Title: Arg-Leu

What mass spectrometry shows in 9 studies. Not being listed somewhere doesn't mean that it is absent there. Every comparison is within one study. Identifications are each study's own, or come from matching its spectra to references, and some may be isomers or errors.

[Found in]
A549 cells (Homo sapiens); 2 studies
cultured cells (Eggerthella lenta); 1 study
cultured cells (Fusobacterium nucleatum); 1 study
jejunum lumen (Homo sapiens); 1 study
feces (Homo sapiens); 1 study
A549 cells (Homo sapiens with Rickettsia parkeri); 1 study
cecal contents (Mus musculus); 1 study
cecal contents (Mus musculus with Eggerthella lenta); 1 study
large intestine contents (Mus musculus); 1 study
large intestine contents (Mus musculus with Eggerthella lenta); 1 study
small intestine contents (Mus musculus); 1 study
small intestine contents (Mus musculus with Eggerthella lenta); 1 study
small intestine lumen (microbial community with Homo sapiens); 1 study
stool (microbial community with Homo sapiens); 1 study
feces (microbial community with Homo sapiens); 1 study

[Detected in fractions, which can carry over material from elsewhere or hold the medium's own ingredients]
cultured cells, culture medium (Eggerthella lenta); 1 study

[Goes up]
feces of infants and young children | age 2 months vs birth | 3.3x (n=40)
feces of infants and young children | age 6 months vs birth | 2.2x (n=40)

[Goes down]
culture supernatant of Eggerthella lenta in defined EDM1 medium | 10 mM acetate vs 0 mM acetate in Valencia cultures at 50 h | 1.7x (n=3)
anaerobic liquid cultures of Fusobacterium nucleatum (cells and medium) | 48 h vs 6 h of growth in Gifu medium | 1.7x (n=3)

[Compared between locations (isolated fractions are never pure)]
Mus musculus | cerebellum vs cerebral cortex, both 16 weeks old | 7.7x lower (n=16)